prostaglandin f synthase (Tb927.11.4700), Trypanosoma brucei [Tb927.11.4700:mRNA-p1]

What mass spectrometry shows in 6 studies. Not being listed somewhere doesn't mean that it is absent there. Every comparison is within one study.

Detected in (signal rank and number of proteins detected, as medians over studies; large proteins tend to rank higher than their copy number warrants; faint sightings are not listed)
* cultured cells — #81 of 3700 (4 studies, 16 to 190)
* bloodstream form — #120 of 3900 (1 study)

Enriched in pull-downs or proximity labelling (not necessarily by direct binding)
* TbVPS23 pull-down vs untagged control pull-down — anti-GFP pull-downs from cryomilled Trypanosoma brucei cells — quantified only in TbVPS23 bait (n=2)